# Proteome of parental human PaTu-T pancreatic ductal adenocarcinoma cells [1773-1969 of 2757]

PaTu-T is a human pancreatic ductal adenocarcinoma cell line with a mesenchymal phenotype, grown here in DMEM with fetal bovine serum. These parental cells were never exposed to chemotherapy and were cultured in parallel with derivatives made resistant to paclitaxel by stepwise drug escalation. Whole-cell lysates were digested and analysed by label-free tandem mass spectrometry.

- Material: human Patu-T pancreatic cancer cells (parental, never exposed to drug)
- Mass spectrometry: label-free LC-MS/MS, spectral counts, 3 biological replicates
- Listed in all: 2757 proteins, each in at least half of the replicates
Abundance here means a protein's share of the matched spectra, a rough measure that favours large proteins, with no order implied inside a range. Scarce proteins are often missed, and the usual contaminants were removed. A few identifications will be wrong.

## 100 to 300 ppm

| gene | name |
| --- | --- |
| ACACA | Acetyl-CoA carboxylase 1 |
| AK1 | Adenylate kinase isoenzyme 1 |
| ALDH2 | Aldehyde dehydrogenase, mitochondrial |
| ANP32B | Acidic leucine-rich nuclear phosphoprotein 32 family member B |
| ARF6 | ADP-ribosylation factor 6 |
| CDC20 | Cell division cycle protein 20 homolog |
| CLASP1 | CLIP-associating protein 1 |
| CLPB | Mitochondrial disaggregase |
| DCAF13 | DDB1- and CUL4-associated factor 13 |
| DDX10 | Probable ATP-dependent RNA helicase DDX10 |
| DLGAP5 | Disks large-associated protein 5 |
| DNAJC5 | DnaJ homolog subfamily C member 5 |
| GPATCH4 | G patch domain-containing protein 4 |
| HIBADH | 3-hydroxyisobutyrate dehydrogenase, mitochondrial |
| KIF2A | Kinesin-like protein KIF2A |
| LARP4B | La-related protein 4B |
| LMAN1 | Protein ERGIC-53 |
| LYPLA1 | Acyl-protein thioesterase 1 |
| MANF | Mesencephalic astrocyte-derived neurotrophic factor |
| MRPL12 | Large ribosomal subunit protein bL12m |
| MRPS22 | Small ribosomal subunit protein mS22 |
| MYG1 | MYG1 exonuclease |
| MYH14 | Myosin-14 |
| NOP16 | Nucleolar protein 16 |
| NRBP1 | Nuclear receptor-binding protein |
| NUP43 | Nucleoporin Nup43 |
| NUP54 | Nucleoporin p54 |
| NUP85 | Nuclear pore complex protein Nup85 |
| NVL | Nuclear valosin-containing protein-like |
| OGFR | Opioid growth factor receptor |
| OPTN | Optineurin |
| P4HA1 | Prolyl 4-hydroxylase subunit alpha-1 |
| PATL1 | Protein PAT1 homolog 1 |
| PBDC1 | Protein PBDC1 |
| PPAN | Suppressor of SWI4 1 homolog |
| PSAP | Prosaposin |
| PTDSS2 | Phosphatidylserine synthase 2 |
| PTPN12 | Tyrosine-protein phosphatase non-receptor type 12 |
| RBM28 | RNA-binding protein 28 |
| RNASEH2A | Ribonuclease H2 subunit A |
| RNMT | mRNA cap guanine-N(7) methyltransferase |
| SH3GLB1 | Endophilin-B1 |
| SNRPB2 | U2 small nuclear ribonucleoprotein B'' |
| SPCS2 | Signal peptidase complex subunit 2 |
| TASOR | Protein TASOR |
| TERF2IP | Telomeric repeat-binding factor 2-interacting protein 1 |
| TPP1 | Tripeptidyl-peptidase 1 |
| WASHC5 | WASH complex subunit 5 |
| ZNF280C | Zinc finger protein 280C |

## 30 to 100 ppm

| gene name | name |
| --- | --- |
| AASDHPPT | L-aminoadipate-semialdehyde dehydrogenase-phosphopantetheinyl transferase |
| ABCF3 | ATP-binding cassette sub-family F member 3 |
| ACAA1 | 3-ketoacyl-CoA thiolase, peroxisomal |
| ACAD9 | Complex I assembly factor ACAD9, mitochondrial |
| ADAM9 | Disintegrin and metalloproteinase domain-containing protein 9 |
| AFG2A | ATPase family gene 2 protein homolog A |
| AGTRAP | Type-1 angiotensin II receptor-associated protein |
| AK3 | GTP:AMP phosphotransferase AK3, mitochondrial |
| ARFGAP2 | ADP-ribosylation factor GTPase-activating protein 2 |
| ARG2 | Arginase-2, mitochondrial |
| ARMC6 | Armadillo repeat-containing protein 6 |
| ASCC3 | Activating signal cointegrator 1 complex subunit 3 |
| ATG4B | Cysteine protease ATG4B |
| ATP5PF | ATP synthase peripheral stalk subunit F6, mitochondrial |
| ATP6V0D1 | V-type proton ATPase subunit d 1 |
| B2M | Beta-2-microglobulin |
| BABAM2 | BRISC and BRCA1-A complex member 2 |
| BCAR3 | Breast cancer anti-estrogen resistance protein 3 |
| BOLA2 | BolA-like protein 2 |
| BPNT2 | Golgi-resident adenosine 3',5'-bisphosphate 3'-phosphatase |
| C11orf54 | Ester hydrolase C11orf54 |
| CBFB | Core-binding factor subunit beta |
| CBX5 | Chromobox protein homolog 5 |
| CCDC124 | Coiled-coil domain-containing protein 124 |
| CDS2 | Phosphatidate cytidylyltransferase 2 |
| CERS2 | Ceramide synthase 2 |
| CHLSN | Protein cholesin |
| CHMP4A | Charged multivesicular body protein 4a |
| CLIP2 | CAP-Gly domain-containing linker protein 2 |
| COA6 | Cytochrome c oxidase assembly factor 6 homolog |
| COMMD4 | COMM domain-containing protein 4 |
| COX5B | Cytochrome c oxidase subunit 5B, mitochondrial |
| CUL1 | Cullin-1 |
| DBI | Acyl-CoA-binding protein |
| DDAH2 | Putative hydrolase DDAH2 |
| DHCR7 | 7-dehydrocholesterol reductase |
| DNAJC10 | DnaJ homolog subfamily C member 10 |
| DNPH1 | 5-hydroxymethyl-dUMP N-hydrolase |
| DR1 | Protein Dr1 |
| DTYMK | Thymidylate kinase |
| EIF1AX | Eukaryotic translation initiation factor 1A, X-chromosomal |
| ELOVL1 | Very long chain fatty acid elongase 1 |
| EMC2 | ER membrane protein complex subunit 2 |
| ETS1 | Protein C-ets-1 |
| EXOSC2 | Exosome complex component RRP4 |
| EXOSC7 | Exosome complex component RRP42 |
| EXOSC9 | Exosome complex component RRP45 |
| FBLL1 | RNA 2'-O-methyltransferase FBLL1 |
| FBXO22 | F-box only protein 22 |
| FRG1 | Protein FRG1 |
| FRMD4A | FERM domain-containing protein 4A |
| GABPA | GA-binding protein alpha chain |
| GET3 | ATPase GET3 |
| GET4 | Golgi to ER traffic protein 4 homolog |
| GGCT | Gamma-glutamylcyclotransferase |
| GSK3A | Glycogen synthase kinase-3 alpha |
| GSTK1 | Glutathione S-transferase kappa 1 |
| HEBP2 | Heme-binding protein 2 |
| HELLS | Lymphoid-specific helicase |
| HSDL1 | Inactive hydroxysteroid dehydrogenase-like protein 1 |
| HSPA14 | Heat shock 70 kDa protein 14 |
| IRF2BP2 | Interferon regulatory factor 2-binding protein 2 |
| IVD | Isovaleryl-CoA dehydrogenase, mitochondrial |
| JUP | Junction plakoglobin |
| KCTD12 | BTB/POZ domain-containing protein KCTD12 |
| KIFBP | KIF-binding protein |
| LNPEP | Leucyl-cystinyl aminopeptidase |
| LRPAP1 | Alpha-2-macroglobulin receptor-associated protein |
| LUC7L | Putative RNA-binding protein Luc7-like 1 |
| LUZP1 | Leucine zipper protein 1 |
| METTL13 | eEF1A lysine and N-terminal methyltransferase |
| MFAP1 | Microfibrillar-associated protein 1 |
| MRPL2 | Large ribosomal subunit protein uL2m |
| NAA50 | N-alpha-acetyltransferase 50 |
| NBN | Nibrin |
| NCAPD3 | Condensin-2 complex subunit D3 |
| NDUFA10 | NADH dehydrogenase [ubiquinone] 1 alpha subcomplex subunit 10, mitochondrial |
| NIT1 | Deaminated glutathione amidase |
| NLRP2 | NACHT, LRR and PYD domains-containing protein 2 |
| NMD3 | 60S ribosomal export protein NMD3 |
| NUCB2 | Nucleobindin-2 |
| NUDCD2 | NudC domain-containing protein 2 |
| NUDT16 | U8 snoRNA-decapping enzyme |
| NUDT19 | Acyl-coenzyme A diphosphatase NUDT19 |
| OGFOD1 | Prolyl 3-hydroxylase OGFOD1 |
| PCM1 | Pericentriolar material 1 protein |
| PDAP1 | 28 kDa heat- and acid-stable phosphoprotein |
| PEX14 | Peroxisomal membrane protein PEX14 |
| PITRM1 | Presequence protease, mitochondrial |
| PNO1 | RNA-binding protein PNO1 |
| POGZ | Pogo transposable element with ZNF domain |
| POR | NADPH--cytochrome P450 reductase |
| PPP1CB | Serine/threonine-protein phosphatase PP1-beta catalytic subunit |
| PPP1R12A | Protein phosphatase 1 regulatory subunit 12A |
| PRKAA1 | 5'-AMP-activated protein kinase catalytic subunit alpha-1 |
| PRKRA | Interferon-inducible double-stranded RNA-dependent protein kinase activator A |
| PRXL2A | Peroxiredoxin-like 2A |
| PSMD9 | 26S proteasome non-ATPase regulatory subunit 9 |
| PTBP3 | Polypyrimidine tract-binding protein 3 |
| PTPN2 | Tyrosine-protein phosphatase non-receptor type 2 |
| QDPR | Dihydropteridine reductase |
| RAB35 | Ras-related protein Rab-35 |
| RAB3GAP2 | Rab3 GTPase-activating protein non-catalytic subunit |
| RANBP3 | Ran-binding protein 3 |
| RANBP6 | Ran-binding protein 6 |
| RBM10 | RNA-binding protein 10 |
| RBM15 | RNA-binding protein 15 |
| RBM19 | Probable RNA-binding protein 19 |
| RBM22 | Pre-mRNA-splicing factor RBM22 |
| RFC3 | Replication factor C subunit 3 |
| RIDA | 2-iminobutanoate/2-iminopropanoate deaminase |
| RNF126 | E3 ubiquitin-protein ligase RNF126 |
| RNPS1 | RNA-binding protein with serine-rich domain 1 |
| ROCK2 | Rho-associated protein kinase 2 |
| RPL11 | Large ribosomal subunit protein uL5 |
| RPL13A | Large ribosomal subunit protein uL13 |
| RPS26 | Small ribosomal subunit protein eS26 |
| RPS28 | Small ribosomal subunit protein eS28 |
| RSRC2 | Arginine/serine-rich coiled-coil protein 2 |
| SEPTIN10 | Septin-10 |
| SERPINE1 | Plasminogen activator inhibitor 1 |
| SGPL1 | Sphingosine-1-phosphate lyase 1 |
| SGTA | Small glutamine-rich tetratricopeptide repeat-containing protein alpha |
| SLC25A6 | ADP/ATP translocase 3 |
| SOAT1 | Sterol O-acyltransferase 1 |
| SPART | Spartin |
| STAU2 | Double-stranded RNA-binding protein Staufen homolog 2 |
| STT3A | Dolichyl-diphosphooligosaccharide--protein glycosyltransferase subunit STT3A |
| STXBP2 | Syntaxin-binding protein 2 |
| TBL1XR1 | F-box-like/WD repeat-containing protein TBL1XR1 |
| TMEM165 | Putative divalent cation/proton antiporter TMEM165 |
| TMEM33 | Transmembrane protein 33 |
| TOMM22 | Mitochondrial import receptor subunit TOM22 homolog |
| TPM3 | Tropomyosin alpha-3 chain |
| TRIP10 | Cdc42-interacting protein 4 |
| TSN | Translin |
| TUBA1A | Tubulin alpha-1A chain |
| TUBGCP2 | Gamma-tubulin complex component 2 |
| UBXN7 | UBX domain-containing protein 7 |
| UCK2 | Uridine-cytidine kinase 2 |
| UHRF1 | E3 ubiquitin-protein ligase UHRF1 |
| USP15 | Ubiquitin carboxyl-terminal hydrolase 15 |
| VAMP3 | Vesicle-associated membrane protein 3 |
| VPS28 | Vacuolar protein sorting-associated protein 28 homolog |
| WDR4 | tRNA (guanine-N(7)-)-methyltransferase non-catalytic subunit WDR4 |
| WDR46 | WD repeat-containing protein 46 |
| YES1 | Tyrosine-protein kinase Yes |
| ZMPSTE24 | CAAX prenyl protease 1 homolog |